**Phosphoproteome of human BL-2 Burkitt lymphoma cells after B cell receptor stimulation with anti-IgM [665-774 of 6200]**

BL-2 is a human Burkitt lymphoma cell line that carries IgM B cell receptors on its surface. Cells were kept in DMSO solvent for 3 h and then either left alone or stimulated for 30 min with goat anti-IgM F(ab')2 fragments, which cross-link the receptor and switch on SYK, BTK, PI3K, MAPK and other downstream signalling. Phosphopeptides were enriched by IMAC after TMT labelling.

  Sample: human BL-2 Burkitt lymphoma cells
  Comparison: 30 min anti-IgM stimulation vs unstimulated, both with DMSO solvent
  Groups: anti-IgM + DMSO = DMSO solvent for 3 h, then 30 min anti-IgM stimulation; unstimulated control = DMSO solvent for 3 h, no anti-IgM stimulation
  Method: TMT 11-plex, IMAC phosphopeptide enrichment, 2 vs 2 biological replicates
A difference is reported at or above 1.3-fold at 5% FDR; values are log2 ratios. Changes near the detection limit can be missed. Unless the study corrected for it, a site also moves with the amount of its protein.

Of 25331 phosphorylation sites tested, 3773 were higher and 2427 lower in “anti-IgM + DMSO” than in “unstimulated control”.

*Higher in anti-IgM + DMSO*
{"symbol": "TNKS1BP1", "site": "S228", "protein_id": "Q9C0C2", "description": "182 kDa tankyrase-1-binding protein", "log2_fold_change": "+1.6", "same_direction_in": "2/2"}
{"symbol": "NOTCH1", "site": "S1941", "protein_id": "P46531", "description": "Neurogenic locus notch homolog protein 1", "log2_fold_change": "+1.6", "same_direction_in": "2/2"}
{"symbol": "BLNK", "site": "S229", "protein_id": "Q8WV28", "description": "B-cell linker protein", "log2_fold_change": "+1.6", "same_direction_in": "2/2"}
{"symbol": "CARD11", "site": "S448", "protein_id": "Q9BXL7", "description": "Caspase recruitment domain-containing protein 11", "log2_fold_change": "+1.6", "same_direction_in": "2/2"}
{"symbol": "RUBCNL", "site": "T187", "protein_id": "Q9H714", "description": "Protein associated with UVRAG as autophagy enhancer", "log2_fold_change": "+1.6", "same_direction_in": "2/2"}
{"symbol": "BLNK", "site": "S144", "protein_id": "Q8WV28", "description": "B-cell linker protein", "log2_fold_change": "+1.6", "same_direction_in": "2/2"}
{"symbol": "PLCL2", "site": "T121", "protein_id": "Q9UPR0", "description": "Inactive phospholipase C-like protein 2", "log2_fold_change": "+1.6", "same_direction_in": "2/2"}
{"symbol": "INPPL1", "site": "S227", "protein_id": "O15357", "description": "Phosphatidylinositol 3,4,5-trisphosphate 5-phosphatase 2", "log2_fold_change": "+1.6", "same_direction_in": "2/2"}
{"symbol": "TMEM115", "site": "S320", "protein_id": "Q12893", "description": "Transmembrane protein 115", "log2_fold_change": "+1.6", "same_direction_in": "2/2"}
{"symbol": "ANP32A", "site": "S17", "protein_id": "P39687", "description": "Acidic leucine-rich nuclear phosphoprotein 32 family member A", "log2_fold_change": "+1.6", "same_direction_in": "2/2"}
{"symbol": "SETX", "site": "S1366", "protein_id": "Q7Z333", "description": "Probable helicase senataxin", "log2_fold_change": "+1.6", "same_direction_in": "2/2"}
{"symbol": "SLC9A7", "site": "S693", "protein_id": "Q96T83", "description": "Sodium/hydrogen exchanger 7", "log2_fold_change": "+1.6", "same_direction_in": "2/2"}
{"symbol": "PRKCD", "site": "Y630", "protein_id": "Q05655", "description": "Protein kinase C delta type", "log2_fold_change": "+1.6", "same_direction_in": "2/2"}
{"symbol": "CARMIL1", "site": "S1291", "protein_id": "Q5VZK9", "description": "F-actin-uncapping protein LRRC16A", "log2_fold_change": "+1.6", "same_direction_in": "2/2"}
{"symbol": "ITSN2", "site": "Y654", "protein_id": "Q9NZM3", "description": "Intersectin-2", "log2_fold_change": "+1.6", "same_direction_in": "2/2"}
{"symbol": "ARHGEF18", "site": "S85", "protein_id": "Q6ZSZ5", "description": "Rho guanine nucleotide exchange factor 18", "log2_fold_change": "+1.6", "same_direction_in": "2/2"}
{"symbol": "BEND4", "site": "S440", "protein_id": "Q6ZU67", "description": "BEN domain-containing protein 4", "log2_fold_change": "+1.6", "same_direction_in": "2/2"}
{"symbol": "NPAT", "site": "S1299", "protein_id": "Q14207", "description": "Protein NPAT", "log2_fold_change": "+1.6", "same_direction_in": "2/2"}
{"symbol": "BTK", "site": "S323", "protein_id": "Q06187", "description": "Tyrosine-protein kinase BTK", "log2_fold_change": "+1.6", "same_direction_in": "2/2"}
{"symbol": "ARHGEF7", "site": "S694", "protein_id": "Q14155", "description": "Rho guanine nucleotide exchange factor 7", "log2_fold_change": "+1.6", "same_direction_in": "2/2"}
{"symbol": "CPSF7", "site": "S194", "protein_id": "Q8N684", "description": "Cleavage and polyadenylation specificity factor subunit 7", "log2_fold_change": "+1.6", "same_direction_in": "2/2"}
{"symbol": "HMGXB4", "site": "S480", "protein_id": "Q9UGU5", "description": "HMG domain-containing protein 4", "log2_fold_change": "+1.6", "same_direction_in": "2/2"}
{"symbol": "GABPA", "site": "S303", "protein_id": "Q06546", "description": "GA-binding protein alpha chain", "log2_fold_change": "+1.6", "same_direction_in": "2/2"}
{"symbol": "TRAF6", "site": "S507", "protein_id": "Q9Y4K3", "description": "TNF receptor-associated factor 6", "log2_fold_change": "+1.6", "same_direction_in": "2/2"}
{"symbol": "GCN1", "site": "S1412", "protein_id": "Q92616", "description": "Stalled ribosome sensor GCN1", "log2_fold_change": "+1.6", "same_direction_in": "2/2"}
{"symbol": "SEC23IP", "site": "S877", "protein_id": "Q9Y6Y8", "description": "SEC23-interacting protein", "log2_fold_change": "+1.6", "same_direction_in": "2/2"}
{"symbol": "EPS15L1", "site": "S672", "protein_id": "Q9UBC2", "description": "Epidermal growth factor receptor substrate 15-like 1", "log2_fold_change": "+1.6", "same_direction_in": "2/2"}
{"symbol": "AKAP11", "site": "S133", "protein_id": "Q9UKA4", "description": "A-kinase anchor protein 11", "log2_fold_change": "+1.6", "same_direction_in": "2/2"}
{"symbol": "EIF4B", "site": "Y211", "protein_id": "P23588", "description": "Eukaryotic translation initiation factor 4B", "log2_fold_change": "+1.6", "same_direction_in": "2/2"}
{"symbol": "SPTBN1", "site": "S2358", "protein_id": "Q01082", "description": "Spectrin beta chain, non-erythrocytic 1", "log2_fold_change": "+1.6", "same_direction_in": "2/2"}
{"symbol": "NCKAP5L", "site": "T1293", "protein_id": "Q9HCH0", "description": "Nck-associated protein 5-like", "log2_fold_change": "+1.6", "same_direction_in": "2/2"}
{"symbol": "PLEKHA3", "site": "S291", "protein_id": "Q9HB20", "description": "Pleckstrin homology domain-containing family A member 3", "log2_fold_change": "+1.6", "same_direction_in": "2/2"}
{"symbol": "EXOC6", "site": "Y154 and/or Y155", "protein_id": "Q8TAG9", "description": "Exocyst complex component 6", "log2_fold_change": "+1.6", "same_direction_in": "2/2"}
{"symbol": "RBMX", "site": "Y313", "protein_id": "P38159", "description": "RNA-binding motif protein, X chromosome", "log2_fold_change": "+1.6", "same_direction_in": "2/2"}
{"symbol": "RAB10", "site": "T5", "protein_id": "P61026", "description": "Ras-related protein Rab-10", "log2_fold_change": "+1.6", "same_direction_in": "2/2"}
{"symbol": "POLR1F", "site": "S328", "protein_id": "Q3B726", "description": "DNA-directed RNA polymerase I subunit RPA43", "log2_fold_change": "+1.6", "same_direction_in": "2/2"}
{"symbol": "CEP170", "site": "S1273", "protein_id": "Q5SW79", "description": "Centrosomal protein of 170 kDa", "log2_fold_change": "+1.6", "same_direction_in": "2/2"}
{"symbol": "ZC3H11A", "site": "S290", "protein_id": "O75152", "description": "Zinc finger CCCH domain-containing protein 11A", "log2_fold_change": "+1.6", "same_direction_in": "2/2"}
{"symbol": "INPPL1", "site": "T958", "protein_id": "O15357", "description": "Phosphatidylinositol 3,4,5-trisphosphate 5-phosphatase 2", "log2_fold_change": "+1.6", "same_direction_in": "2/2"}
{"symbol": "GTF3C1", "site": "S844", "protein_id": "Q12789", "description": "General transcription factor 3C polypeptide 1", "log2_fold_change": "+1.6", "same_direction_in": "2/2"}
{"symbol": "USP20", "site": "S333", "protein_id": "Q9Y2K6", "description": "Ubiquitin carboxyl-terminal hydrolase 20", "log2_fold_change": "+1.6", "same_direction_in": "2/2"}
{"symbol": "NUP93", "site": "S80", "protein_id": "Q8N1F7", "description": "Nuclear pore complex protein Nup93", "log2_fold_change": "+1.6", "same_direction_in": "2/2"}
{"symbol": "MAP4K5", "site": "S400", "protein_id": "Q9Y4K4", "description": "Mitogen-activated protein kinase kinase kinase kinase 5", "log2_fold_change": "+1.6", "same_direction_in": "2/2"}
{"symbol": "NUMB", "site": "S284", "protein_id": "P49757", "description": "Protein numb homolog", "log2_fold_change": "+1.6", "same_direction_in": "2/2"}
{"symbol": "ARHGAP30", "site": "Y742", "protein_id": "Q7Z6I6", "description": "Rho GTPase-activating protein 30", "log2_fold_change": "+1.6", "same_direction_in": "2/2"}
{"symbol": "ZC3H11A", "site": "S295", "protein_id": "O75152", "description": "Zinc finger CCCH domain-containing protein 11A", "log2_fold_change": "+1.6", "same_direction_in": "2/2"}
{"symbol": "ZNF335", "site": "S289", "protein_id": "Q9H4Z2", "description": "Zinc finger protein 335", "log2_fold_change": "+1.6", "same_direction_in": "2/2"}
{"symbol": "HMGN1", "site": "S7", "protein_id": "P05114", "description": "Non-histone chromosomal protein HMG-14", "log2_fold_change": "+1.6", "same_direction_in": "2/2"}
{"symbol": "SHC1", "site": "Y349 and/or Y350", "protein_id": "P29353", "description": "SHC-transforming protein 1", "log2_fold_change": "+1.6", "same_direction_in": "2/2"}
{"symbol": "BSDC1", "site": "S388", "protein_id": "Q9NW68", "description": "BSD domain-containing protein 1", "log2_fold_change": "+1.6", "same_direction_in": "2/2"}
{"symbol": "MTMR1", "site": "S49", "protein_id": "Q13613", "description": "Phosphatidylinositol-3-phosphate phosphatase MTMR1", "log2_fold_change": "+1.6", "same_direction_in": "2/2"}
{"symbol": "PTK2", "site": "S910", "protein_id": "Q05397", "description": "Focal adhesion kinase 1", "log2_fold_change": "+1.6", "same_direction_in": "2/2"}
{"symbol": "RRM2", "site": "Y369", "protein_id": "P31350", "description": "Ribonucleoside-diphosphate reductase subunit M2", "log2_fold_change": "+1.6", "same_direction_in": "2/2"}
{"symbol": "LSP1", "site": "Y125", "protein_id": "P33241", "description": "Lymphocyte-specific protein 1", "log2_fold_change": "+1.6", "same_direction_in": "2/2"}
{"symbol": "DAAM1", "site": "S677", "protein_id": "Q9Y4D1", "description": "Disheveled-associated activator of morphogenesis 1", "log2_fold_change": "+1.6", "same_direction_in": "2/2"}

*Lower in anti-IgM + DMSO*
{"gene": "ZNF644", "site": "T165", "accession": "Q9H582", "name": "Zinc finger protein 644", "log2_fold_change": -1.4, "same_direction_in": "2/2"}
{"gene": "SPAG9", "site": "T586", "accession": "O60271", "name": "C-Jun-amino-terminal kinase-interacting protein 4", "log2_fold_change": -1.4, "same_direction_in": "2/2"}
{"gene": "SLC6A6", "site": "S21", "accession": "P31641", "name": "Sodium- and chloride-dependent taurine transporter", "log2_fold_change": -1.4, "same_direction_in": "2/2"}
{"gene": "RPRD2", "site": "T482", "accession": "Q5VT52", "name": "Regulation of nuclear pre-mRNA domain-containing protein 2", "log2_fold_change": -1.4, "same_direction_in": "2/2"}
{"gene": "RIOK3", "site": "T150", "accession": "O14730", "name": "Serine/threonine-protein kinase RIO3", "log2_fold_change": -1.4, "same_direction_in": "2/2"}
{"gene": "ARFGAP2", "site": "S432", "accession": "Q8N6H7", "name": "ADP-ribosylation factor GTPase-activating protein 2", "log2_fold_change": -1.4, "same_direction_in": "2/2"}
{"gene": "EAF2", "site": "S22", "accession": "Q96CJ1", "name": "ELL-associated factor 2", "log2_fold_change": -1.4, "same_direction_in": "2/2"}
{"gene": "PDS5B", "site": "S1319", "accession": "Q9NTI5", "name": "Sister chromatid cohesion protein PDS5 homolog B", "log2_fold_change": -1.4, "same_direction_in": "2/2"}
{"gene": "MYBL2", "site": "T538", "accession": "P10244", "name": "Myb-related protein B", "log2_fold_change": -1.4, "same_direction_in": "2/2"}
{"gene": "TMPO", "site": "T355", "accession": "P42167", "name": "Lamina-associated polypeptide 2, isoforms beta/gamma", "log2_fold_change": -1.4, "same_direction_in": "2/2"}
{"gene": "KIF4A", "site": "T799", "accession": "O95239", "name": "Chromosome-associated kinesin KIF4A", "log2_fold_change": -1.4, "same_direction_in": "2/2"}
{"gene": "MKI67", "site": "T2406", "accession": "P46013", "name": "Proliferation marker protein Ki-67", "log2_fold_change": -1.4, "same_direction_in": "2/2"}
{"gene": "ADAR", "site": "T805", "accession": "P55265", "name": "Double-stranded RNA-specific adenosine deaminase", "log2_fold_change": -1.4, "same_direction_in": "2/2"}
{"gene": "SIPA1L1", "site": "S1255", "accession": "O43166", "name": "Signal-induced proliferation-associated 1-like protein 1", "log2_fold_change": -1.4, "same_direction_in": "2/2"}
{"gene": "CUX1", "site": "S420", "accession": "P39880-3", "name": "Homeobox protein cut-like 1", "log2_fold_change": -1.4, "same_direction_in": "2/2"}
{"gene": "SMNDC1", "site": "S201", "accession": "O75940", "name": "Survival of motor neuron-related-splicing factor 30", "log2_fold_change": -1.4, "same_direction_in": "2/2"}
{"gene": "FGD6", "site": "S515", "accession": "Q6ZV73", "name": "FYVE, RhoGEF and PH domain-containing protein 6", "log2_fold_change": -1.3, "same_direction_in": "2/2"}
{"gene": "SLC43A3", "site": "S248", "accession": "Q8NBI5", "name": "Equilibrative nucleobase transporter 1", "log2_fold_change": -1.3, "same_direction_in": "2/2"}
{"gene": "TPX2", "site": "S486", "accession": "Q9ULW0", "name": "Targeting protein for Xklp2", "log2_fold_change": -1.3, "same_direction_in": "2/2"}
{"gene": "GTSE1", "site": "T465", "accession": "Q9NYZ3", "name": "G2 and S phase-expressed protein 1", "log2_fold_change": -1.3, "same_direction_in": "2/2"}
{"gene": "MTF2", "site": "S401", "accession": "Q9Y483", "name": "Metal-response element-binding transcription factor 2", "log2_fold_change": -1.3, "same_direction_in": "2/2"}
{"gene": "CDCA8", "site": "T204", "accession": "Q53HL2", "name": "Borealin", "log2_fold_change": -1.3, "same_direction_in": "2/2"}
{"gene": "CENPF", "site": "T2997", "accession": "P49454", "name": "Centromere protein F", "log2_fold_change": -1.3, "same_direction_in": "2/2"}
{"gene": "TTC31", "site": "S294", "accession": "Q49AM3", "name": "Tetratricopeptide repeat protein 31", "log2_fold_change": -1.3, "same_direction_in": "2/2"}
{"gene": "GPRIN1", "site": "S704", "accession": "Q7Z2K8", "name": "G protein-regulated inducer of neurite outgrowth 1", "log2_fold_change": -1.3, "same_direction_in": "2/2"}
{"gene": "ZNF581", "site": "S168", "accession": "Q9P0T4", "name": "Zinc finger protein 581", "log2_fold_change": -1.3, "same_direction_in": "2/2"}
{"gene": "CDCA8", "site": "T106", "accession": "Q53HL2", "name": "Borealin", "log2_fold_change": -1.3, "same_direction_in": "2/2"}
{"gene": "LRRFIP1", "site": "S565", "accession": "Q32MZ4", "name": "Leucine-rich repeat flightless-interacting protein 1", "log2_fold_change": -1.3, "same_direction_in": "2/2"}
{"gene": "DDX3Y", "site": "S61", "accession": "O15523", "name": "ATP-dependent RNA helicase DDX3Y", "log2_fold_change": -1.3, "same_direction_in": "2/2"}
{"gene": "NCAPH", "site": "S87", "accession": "Q15003", "name": "Condensin complex subunit 2", "log2_fold_change": -1.3, "same_direction_in": "2/2"}
{"gene": "SEC61B", "site": "T5", "accession": "P60468", "name": "Protein transport protein Sec61 subunit beta", "log2_fold_change": -1.3, "same_direction_in": "2/2"}
{"gene": "ETS1", "site": "S257", "accession": "P14921", "name": "Protein C-ets-1", "log2_fold_change": -1.3, "same_direction_in": "2/2"}
{"gene": "MKI67", "site": "T401", "accession": "P46013", "name": "Proliferation marker protein Ki-67", "log2_fold_change": -1.3, "same_direction_in": "2/2"}
{"gene": "PDS5B", "site": "T1121", "accession": "Q9NTI5", "name": "Sister chromatid cohesion protein PDS5 homolog B", "log2_fold_change": -1.3, "same_direction_in": "2/2"}
{"gene": "DIDO1", "site": "S1237", "accession": "Q9BTC0", "name": "Death-inducer obliterator 1", "log2_fold_change": -1.3, "same_direction_in": "2/2"}
{"gene": "SRRM1", "site": "S478", "accession": "Q8IYB3", "name": "Serine/arginine repetitive matrix protein 1", "log2_fold_change": -1.3, "same_direction_in": "2/2"}
{"gene": "SFPQ", "site": "T687", "accession": "P23246", "name": "Splicing factor, proline- and glutamine-rich", "log2_fold_change": -1.3, "same_direction_in": "2/2"}
{"gene": "CTCF", "site": "S450", "accession": "P49711", "name": "Transcriptional repressor CTCF", "log2_fold_change": -1.3, "same_direction_in": "2/2"}
{"gene": "RAD51AP1", "site": "S318", "accession": "Q96B01", "name": "RAD51-associated protein 1", "log2_fold_change": -1.3, "same_direction_in": "2/2"}
{"gene": "IL16", "site": "T767", "accession": "Q14005", "name": "Pro-interleukin-16", "log2_fold_change": -1.3, "same_direction_in": "2/2"}
{"gene": "HIVEP1", "site": "S1735", "accession": "P15822", "name": "Zinc finger protein 40", "log2_fold_change": -1.3, "same_direction_in": "2/2"}
{"gene": "MAP4", "site": "T585", "accession": "P27816", "name": "Microtubule-associated protein 4", "log2_fold_change": -1.3, "same_direction_in": "2/2"}
{"gene": "RBM42", "site": "S135", "accession": "Q9BTD8", "name": "RNA-binding protein 42", "log2_fold_change": -1.3, "same_direction_in": "2/2"}
{"gene": "CDCA3", "site": "T177", "accession": "Q99618", "name": "Cell division cycle-associated protein 3", "log2_fold_change": -1.3, "same_direction_in": "2/2"}
{"gene": "MICAL3", "site": "T867", "accession": "Q7RTP6", "name": "[F-actin]-monooxygenase MICAL3", "log2_fold_change": -1.3, "same_direction_in": "2/2"}
{"gene": "CDCA3", "site": "T10", "accession": "Q99618", "name": "Cell division cycle-associated protein 3", "log2_fold_change": -1.3, "same_direction_in": "2/2"}
{"gene": "KMT2D", "site": "T1803", "accession": "O14686", "name": "Histone-lysine N-methyltransferase 2D", "log2_fold_change": -1.3, "same_direction_in": "2/2"}
{"gene": "WDHD1", "site": "S958", "accession": "O75717", "name": "WD repeat and HMG-box DNA-binding protein 1", "log2_fold_change": -1.3, "same_direction_in": "2/2"}
{"gene": "HIVEP2", "site": "S2118", "accession": "P31629", "name": "Transcription factor HIVEP2", "log2_fold_change": -1.3, "same_direction_in": "2/2"}
{"gene": "CAMSAP1", "site": "S217", "accession": "Q5T5Y3", "name": "Calmodulin-regulated spectrin-associated protein 1", "log2_fold_change": -1.3, "same_direction_in": "2/2"}
{"gene": "VRK1", "site": "S13", "accession": "Q99986", "name": "Serine/threonine-protein kinase VRK1", "log2_fold_change": -1.3, "same_direction_in": "2/2"}
{"gene": "CDC27", "site": "T446", "accession": "P30260", "name": "Cell division cycle protein 27 homolog", "log2_fold_change": -1.3, "same_direction_in": "2/2"}
{"gene": "THRAP3", "site": "T874", "accession": "Q9Y2W1", "name": "Thyroid hormone receptor-associated protein 3", "log2_fold_change": -1.3, "same_direction_in": "2/2"}
{"gene": "WIZ", "site": "T1337", "accession": "O95785", "name": "Protein Wiz", "log2_fold_change": -1.3, "same_direction_in": "2/2"}
{"gene": "WASHC2A", "site": "S529", "accession": "Q641Q2", "name": "WASH complex subunit 2A", "log2_fold_change": -1.3, "same_direction_in": "2/2"}